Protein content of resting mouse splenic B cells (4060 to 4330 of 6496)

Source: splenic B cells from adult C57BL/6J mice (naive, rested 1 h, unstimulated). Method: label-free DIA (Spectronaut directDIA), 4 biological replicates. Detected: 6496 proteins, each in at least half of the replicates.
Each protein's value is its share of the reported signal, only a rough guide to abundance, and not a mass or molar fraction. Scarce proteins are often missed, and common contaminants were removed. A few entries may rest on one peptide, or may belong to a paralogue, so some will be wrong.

Trub1 (Pseudouridylate synthase TRUB1) | 14 ppm
Rab27a (Ras-related protein Rab-27A) | 14 ppm
Setd3 (Actin-histidine N-methyltransferase) | 14 ppm
Ogg1 (N-glycosylase/DNA lyase) | 14 ppm
Ppp1r12c (Protein phosphatase 1 regulatory subunit 12C) | 14 ppm
Fastkd2 (FAST kinase domain-containing protein 2, mitochondrial) | 14 ppm
Msl3 (MSL complex subunit 3) | 14 ppm
Cdc27 (Cell division cycle protein 27 homolog) | 14 ppm
Card6 (E9Caspase recruitment domain family, member 6) | 14 ppm
Taf9 (Transcription initiation factor TFIID subunit 9) | 14 ppm
Pnpo (Pyridoxine-5'-phosphate oxidase) | 14 ppm
Gramd4 (GRAM domain-containing protein 4) | 14 ppm
Pip5k1c (Phosphatidylinositol 4-phosphate 5-kinase type-1 gamma) | 14 ppm
Gabpb1 (GA-binding protein subunit beta-1) | 14 ppm
Ergic3 (Endoplasmic reticulum-Golgi intermediate compartment protein 3) | 14 ppm
Dcakd (Dephospho-CoA kinase domain-containing protein) | 14 ppm
Dennd1c (DENN domain-containing protein 1C) | 14 ppm
Ubac2 (Ubiquitin-associated domain-containing protein 2) | 14 ppm
Rint1 (RAD50-interacting protein 1) | 14 ppm
Q8C5K5 (Uncharacterized protein CXorf38 homolog) | 14 ppm
E2f4 (Transcription factor E2F4) | 14 ppm
Lyst (Lysosomal-trafficking regulator) | 14 ppm
Abt1 (Activator of basal transcription 1) | 14 ppm
Tbc1d8b (TBC1 domain family member 8B) | 14 ppm
Kmt5c (Histone-lysine N-methyltransferase KMT5C) | 14 ppm
Mettl1 (tRNA (guanine-N(7)-)-methyltransferase) | 14 ppm
Mettl14 (N(6)-adenosine-methyltransferase non-catalytic subunit METTL14) | 14 ppm
Znf346 (Zinc finger protein 346) | 14 ppm
Map3k1 (Mitogen-activated protein kinase kinase kinase 1) | 14 ppm
Taco1 (Translational activator of cytochrome c oxidase 1) | 14 ppm
Pex16 (Peroxisomal membrane protein PEX16) | 14 ppm
Dnajc5 (DnaJ homolog subfamily C member 5) | 14 ppm
Msl1 (Male-specific lethal 1 homolog) | 14 ppm
Rttn (Rotatin) | 14 ppm
Tmed4 (Transmembrane emp24 domain-containing protein 4) | 14 ppm
Gclm (Glutamate--cysteine ligase regulatory subunit) | 14 ppm
Ctsa (Lysosomal protective protein) | 13 ppm
Fn3krp (Ketosamine-3-kinase) | 13 ppm
Amdhd2 (N-acetylglucosamine-6-phosphate deacetylase) | 13 ppm
Itpkb (B2Kinase) | 13 ppm
Smap1 (Stromal membrane-associated protein 1) | 13 ppm
Ube2e3 (Ubiquitin-conjugating enzyme E2 E3) | 13 ppm
Ccdc137 (Coiled-coil domain-containing protein 137) | 13 ppm
Spout1 (28S rRNA (uridine-N(3))-methyltransferase) | 13 ppm
Ncdn (Neurochondrin) | 13 ppm
Acss2 (Acetyl-coenzyme A synthetase, cytoplasmic) | 13 ppm
Coil (Coilin) | 13 ppm
Mycbp (c-Myc-binding protein) | 13 ppm
Vps37b (Vacuolar protein sorting-associated protein 37B) | 13 ppm
Fry (Protein furry homolog) | 13 ppm
Ercc1 (DNA excision repair protein ERCC-1) | 13 ppm
Irf2 (Interferon regulatory factor 2) | 13 ppm
Lamtor4 (Ragulator complex protein LAMTOR4) | 13 ppm
Pdlim7 (PDZ and LIM domain protein 7) | 13 ppm
Hspbap1 (HSPB1-associated protein 1) | 13 ppm
Maea (E3 ubiquitin-protein transferase MAEA) | 13 ppm
Fbxl8 (F-box/LRR-repeat protein 8) | 13 ppm
Gabpb2 (GA-binding protein subunit beta-2) | 13 ppm
Bckdhb (2-oxoisovalerate dehydrogenase subunit beta, mitochondrial) | 13 ppm
Kat6b (Histone acetyltransferase KAT6B) | 13 ppm
Galnt7 (N-acetylgalactosaminyltransferase 7) | 13 ppm
Ncaph (Condensin complex subunit 2) | 13 ppm
Rabl6 (Rab-like protein 6) | 13 ppm
Dicer1 (Endoribonuclease Dicer) | 13 ppm
Dusp3 (Dual specificity protein phosphatase 3) | 13 ppm
Commd2 (COMM domain-containing protein 2) | 13 ppm
Rrp36 (Ribosomal RNA processing protein 36 homolog) | 13 ppm
Clcn7 (H(+)/Cl(-) exchange transporter 7) | 13 ppm
Lrrk1 (Leucine-rich repeat serine/threonine-protein kinase 1) | 13 ppm
Napsa (Napsin-A) | 13 ppm
Map2k6 (Dual specificity mitogen-activated protein kinase kinase 6) | 13 ppm
Slirp (SRA stem-loop-interacting RNA-binding protein, mitochondrial) | 13 ppm
Acadsb (Short/branched chain specific acyl-CoA dehydrogenase, mitochondrial) | 13 ppm
Wdr45b (WD repeat domain phosphoinositide-interacting protein 3) | 13 ppm
Birc2 (Baculoviral IAP repeat-containing protein 2) | 13 ppm
Kras (GTPase KRas) | 13 ppm
Tubb6 (Tubulin beta-6 chain) | 13 ppm
Man2b2 (Epididymis-specific alpha-mannosidase) | 13 ppm
Slc25a13 (Electrogenic aspartate/glutamate antiporter SLC25A13, mitochondrial) | 13 ppm
H1-6 (Histone H1t) | 13 ppm
Abcb8 (Mitochondrial potassium channel ATP-binding subunit) | 13 ppm
Naglu (Naglu) | 13 ppm
Phc3 (Polyhomeotic-like protein 3) | 13 ppm
Taok2 (Serine/threonine-protein kinase TAO2) | 13 ppm
Mob3a (MOB kinase activator 3A) | 13 ppm
Phf10 (PHD finger protein 10) | 13 ppm
Gale (UDP-glucose 4-epimerase) | 13 ppm
Ppbp (Q9Chemokine subfamily B Cys-X-Cys) | 13 ppm
Fahd2a (Oxaloacetate tautomerase Fahd2a, mitochondrial) | 13 ppm
Tbc1d22a (TBC1 domain family member 22A) | 13 ppm
Micu2 (Calcium uptake protein 2, mitochondrial) | 13 ppm
Ttc4 (Tetratricopeptide repeat protein 4) | 13 ppm
Smg9 (Nonsense-mediated mRNA decay factor SMG9) | 13 ppm
Dph1 (2-(3-amino-3-carboxypropyl)histidine synthase subunit 1) | 13 ppm
Wdr11 (WD repeat-containing protein 11) | 13 ppm
Lamtor2 (Ragulator complex protein LAMTOR2) | 13 ppm
Renbp (N-acylglucosamine 2-epimerase) | 13 ppm
Pin1 (Peptidyl-prolyl cis-trans isomerase NIMA-interacting 1) | 13 ppm
Atl2 (Atlastin-2) | 13 ppm
Atg16l1 (Autophagy-related protein 16-1) | 13 ppm
Sap30l (Histone deacetylase complex subunit SAP30L) | 13 ppm
Chid1 (Chitinase domain-containing protein 1) | 13 ppm
Lman2l (VIP36-like protein) | 13 ppm
Chd9 (Chromodomain-helicase-DNA-binding protein 9) | 13 ppm
Cxxc5 (CXXC-type zinc finger protein 5) | 13 ppm
Wdhd1 (WD repeat and HMG-box DNA-binding protein 1) | 13 ppm
Pgs1 (CDP-diacylglycerol--glycerol-3-phosphate 3-phosphatidyltransferase, mitochondrial) | 13 ppm
Pnisr (Arginine/serine-rich protein PNISR) | 13 ppm
Gcfc2 (Intron Large complex component GCFC2) | 13 ppm
Klhdc4 (Kelch domain-containing protein 4) | 13 ppm
Ezh1 (Histone-lysine N-methyltransferase EZH1) | 13 ppm
Sgpp1 (Sphingosine-1-phosphate phosphatase 1) | 13 ppm
Slc25a51 (Mitochondrial nicotinamide adenine dinucleotide transporter SLC25A51) | 13 ppm
Faah (Fatty-acid amide hydrolase 1) | 13 ppm
Selenos (Selenoprotein S) | 13 ppm
Mtfr1l (Mitochondrial fission regulator 1-like) | 13 ppm
Marcksl1 (MARCKS-related protein) | 13 ppm
Surf2 (Surfeit locus protein 2) | 13 ppm
Nme7 (Nucleoside diphosphate kinase homolog 7) | 13 ppm
Chp1 (Calcineurin B homologous protein 1) | 13 ppm
Mrps17 (Small ribosomal subunit protein uS17m) | 13 ppm
Tmco1 (Calcium load-activated calcium channel) | 13 ppm
Smg5 (Nonsense-mediated mRNA decay factor SMG5) | 13 ppm
Ptms (Parathymosin) | 13 ppm
Kdm1b (Lysine-specific histone demethylase 1B) | 13 ppm
Zfp292 (Zinc finger protein 292) | 13 ppm
Dync1li2 (Cytoplasmic dynein 1 light intermediate chain 2) | 13 ppm
Arfrp1 (ADP-ribosylation factor-related protein 1) | 13 ppm
Calhm2 (Calcium homeostasis modulator protein 2) | 13 ppm
Setdb2 (Histone-lysine N-methyltransferase SETDB2) | 13 ppm
Gpatch11 (G patch domain-containing protein 11) | 13 ppm
Stxbp5 (Syntaxin-binding protein 5) | 13 ppm
Elf4 (ETS-related transcription factor Elf-4) | 13 ppm
Hdac7 (Histone deacetylase 7) | 13 ppm
Cdkal1 (Threonylcarbamoyladenosine tRNA methylthiotransferase) | 13 ppm
Eif4e2 (Eukaryotic translation initiation factor 4E type 2) | 13 ppm
Bud13 (BUD13 homolog) | 13 ppm
Sfr1 (Swi5-dependent recombination DNA repair protein 1 homolog) | 13 ppm
Sgta (Small glutamine-rich tetratricopeptide repeat-containing protein alpha) | 13 ppm
Brap (BRCA1-associated protein) | 13 ppm
Cbx8 (Chromobox protein homolog 8) | 13 ppm
Oxsm (3-oxoacyl-[acyl-carrier-protein] synthase, mitochondrial) | 13 ppm
Asf1b (Histone chaperone ASF1B) | 13 ppm
Hmgxb4 (Q80HMG box domain containing 4) | 13 ppm
Ess2 (Splicing factor ESS-2 homolog) | 13 ppm
Lmf2 (Lipase maturation factor 2) | 13 ppm
Polm (DNA-directed DNA/RNA polymerase mu) | 13 ppm
Nin (Ninein) | 13 ppm
Erh (Enhancer of rudimentary homolog) | 13 ppm
Stim2 (Stromal interaction molecule 2) | 13 ppm
Papolg (Poly(A) polymerase gamma) | 13 ppm
Maip1 (m-AAA protease-interacting protein 1, mitochondrial) | 13 ppm
Sun1 (SUN domain-containing protein 1) | 12 ppm
Rfk (Riboflavin kinase) | 12 ppm
Tpte (A0A1B0Transmembrane phosphatase with tensin homology) | 12 ppm
Rbm45 (RNA-binding protein 45) | 12 ppm
Lmf1 (Lipase maturation factor 1) | 12 ppm
Cavin2 (Caveolae-associated protein 2) | 12 ppm
Tmem19 (Transmembrane protein 19) | 12 ppm
Pygm (Glycogen phosphorylase, muscle form) | 12 ppm
Rnf123 (E3 ubiquitin-protein ligase RNF123) | 12 ppm
Mt-Cyb (Cytochrome b) | 12 ppm
Alg8 (Dolichyl pyrophosphate Glc1Man9GlcNAc2 alpha-1,3-glucosyltransferase) | 12 ppm
Klf13 (Krueppel-like factor 13) | 12 ppm
Ssh1 (Protein phosphatase Slingshot homolog 1) | 12 ppm
Micos13 (MICOS complex subunit MIC13) | 12 ppm
Pdxp (Chronophin) | 12 ppm
Numb (Protein numb homolog) | 12 ppm
Pop4 (Ribonuclease P protein subunit p29) | 12 ppm
Rad17 (Cell cycle checkpoint protein RAD17) | 12 ppm
Sra1 (Steroid receptor RNA activator 1) | 12 ppm
Parp4 (Protein mono-ADP-ribosyltransferase PARP4) | 12 ppm
Sh3bp2 (SH3 domain-binding protein 2) | 12 ppm
Pbx2 (Pre-B-cell leukemia transcription factor 2) | 12 ppm
Sdf2 (Stromal cell-derived factor 2) | 12 ppm
Xrcc4 (DNA repair protein XRCC4) | 12 ppm
Coq5 (2-methoxy-6-polyprenyl-1,4-benzoquinol methylase, mitochondrial) | 12 ppm
Actr1b (Beta-centractin) | 12 ppm
Ccdc71l (E9Q4Coiled-coil domain containing 71 like) | 12 ppm
Pik3c2a (Phosphatidylinositol 4-phosphate 3-kinase C2 domain-containing subunit alpha) | 12 ppm
Acd (Adrenocortical dysplasia protein) | 12 ppm
Timm29 (Mitochondrial import inner membrane translocase subunit Tim29) | 12 ppm
Abhd11 (sn-1-specific diacylglycerol lipase ABHD11) | 12 ppm
Tbc1d10b (TBC1 domain family member 10B) | 12 ppm
Ino80c (INO80 complex subunit C) | 12 ppm
Glmp (Glycosylated lysosomal membrane protein) | 12 ppm
Aldh3b1 (Aldehyde dehydrogenase family 3 member B1) | 12 ppm
Ddah2 (Putative hydrolase DDAH2) | 12 ppm
Rictor (Rapamycin-insensitive companion of mTOR) | 12 ppm
Atp5pf (ATP synthase peripheral stalk subunit F6, mitochondrial) | 12 ppm
Tdp1 (Tyrosyl-DNA phosphodiesterase 1) | 12 ppm
Ezh2 (Histone-lysine N-methyltransferase EZH2) | 12 ppm
Ei24 (Etoposide-induced protein 2.4) | 12 ppm
Tgfb1 (Transforming growth factor beta-1 proprotein) | 12 ppm
Rai1 (Retinoic acid-induced protein 1) | 12 ppm
Gga3 (ADP-ribosylation factor-binding protein GGA3) | 12 ppm
Yipf3 (Protein YIPF3) | 12 ppm
Rab33b (Ras-related protein Rab-33B) | 12 ppm
Ramac (RNA guanine-N7 methyltransferase activating subunit) | 12 ppm
Slc38a1 (Sodium-coupled neutral amino acid symporter 1) | 12 ppm
Ppm1f (Protein phosphatase 1F) | 12 ppm
Dnajc17 (DnaJ homolog subfamily C member 17) | 12 ppm
Anapc7 (Anaphase-promoting complex subunit 7) | 12 ppm
Cd53 (Leukocyte surface antigen CD53) | 12 ppm
Mtm1 (Myotubularin) | 12 ppm
Baz2b (Bromodomain adjacent to zinc finger domain protein 2B) | 12 ppm
Nqo2 (Ribosyldihydronicotinamide dehydrogenase [quinone]) | 12 ppm
Map4k4 (Mitogen-activated protein kinase kinase kinase kinase 4) | 12 ppm
Nanp (N-acylneuraminate-9-phosphatase) | 12 ppm
Mipep (Mitochondrial intermediate peptidase) | 12 ppm
Rasal1 (RasGAP-activating-like protein 1) | 12 ppm
Dph7 (Diphthine methyltransferase) | 12 ppm
Znf608 (Zinc finger protein 608) | 12 ppm
Ttc27 (Tetratricopeptide repeat protein 27) | 12 ppm
Lonp2 (Lon protease homolog 2, peroxisomal) | 12 ppm
Fibp (Acidic fibroblast growth factor intracellular-binding protein) | 12 ppm
Thada (tRNA (32-2'-O)-methyltransferase regulator THADA) | 12 ppm
Tmem165 (Putative divalent cation/proton antiporter TMEM165) | 12 ppm
Ints12 (Integrator complex subunit 12) | 12 ppm
Lrrfip2 (Leucine-rich repeat flightless-interacting protein 2) | 12 ppm
Gid8 (Glucose-induced degradation protein 8 homolog) | 12 ppm
Bcor (BCL-6 corepressor) | 12 ppm
Mafg (Transcription factor MafG) | 12 ppm
Rad23a (UV excision repair protein RAD23 homolog A) | 12 ppm
Cdyl (Chromodomain Y-like protein) | 12 ppm
Tmem160 (Transmembrane protein 160) | 12 ppm
B4galt1 (Beta-1,4-galactosyltransferase 1) | 12 ppm
Slc25a10 (Mitochondrial dicarboxylate carrier) | 12 ppm
Cog8 (Conserved oligomeric Golgi complex subunit 8) | 12 ppm
Usp36 (Ubiquitin carboxyl-terminal hydrolase 36) | 12 ppm
Klc2 (Kinesin light chain 2) | 12 ppm
Macrod1 (ADP-ribose glycohydrolase MACROD1) | 12 ppm
Ehbp1l1 (EH domain-binding protein 1-like protein 1) | 12 ppm
Elk3 (ETS domain-containing protein Elk-3) | 12 ppm
Afg1l (AFG1-like ATPase) | 12 ppm
Mrps25 (Small ribosomal subunit protein mS25) | 12 ppm
Stx18 (Syntaxin-18) | 12 ppm
Tpp1 (Tripeptidyl-peptidase 1) | 12 ppm
Arl2 (ADP-ribosylation factor-like protein 2) | 12 ppm
Pik3ca (Phosphatidylinositol 4,5-bisphosphate 3-kinase catalytic subunit alpha isoform) | 12 ppm
Rmdn3 (Regulator of microtubule dynamics protein 3) | 12 ppm
Phf20l1 (PHD finger protein 20-like protein 1) | 12 ppm
Eri1 (3'-5' exoribonuclease 1) | 12 ppm
Retreg3 (Reticulophagy regulator 3) | 12 ppm
P01644 (Ig kappa chain V-V region HP R16.7) | 12 ppm
Gon4l (GON-4-like protein) | 12 ppm
Tgs1 (Trimethylguanosine synthase) | 12 ppm
Mrpl14 (Large ribosomal subunit protein uL14m) | 12 ppm
Msto1 (Protein misato homolog 1) | 12 ppm
Tada3 (Transcriptional adapter 3) | 12 ppm
Ferry3 (FERRY endosomal RAB5 effector complex subunit 3) | 12 ppm
Rwdd1 (RWD domain-containing protein 1) | 12 ppm
Rsrc1 (Serine/Arginine-related protein 53) | 12 ppm
Yif1b (Protein YIF1B) | 12 ppm
Ecd (Protein ecdysoneless homolog) | 12 ppm
Tsc1 (Hamartin) | 12 ppm
Nudt14 (Uridine diphosphate glucose pyrophosphatase NUDT14) | 12 ppm
Lgals8 (Galectin-8) | 12 ppm
Ogfod1 (Prolyl 3-hydroxylase OGFOD1) | 12 ppm
Cntrob (Centrobin) | 12 ppm
Wdr45 (WD repeat domain phosphoinositide-interacting protein 4) | 12 ppm
Slc2a1 (Solute carrier family 2, facilitated glucose transporter member 1) | 12 ppm
Caap1 (Caspase activity and apoptosis inhibitor 1) | 12 ppm
Gpcpd1 (Glycerophosphocholine phosphodiesterase GPCPD1) | 12 ppm
Stambpl1 (AMSH-like protease) | 12 ppm
Fcmr (Immunoglobulin mu Fc receptor) | 12 ppm
Agpat4 (1-acyl-sn-glycerol-3-phosphate acyltransferase delta) | 12 ppm
Tpk1 (Thiamine pyrophosphokinase 1) | 12 ppm
Bloc1s1 (Biogenesis of lysosome-related organelles complex 1 subunit 1) | 12 ppm
Hmgcs1 (Hydroxymethylglutaryl-CoA synthase, cytoplasmic) | 12 ppm
Q8K039 (Uncharacterized protein KIAA1143 homolog) | 12 ppm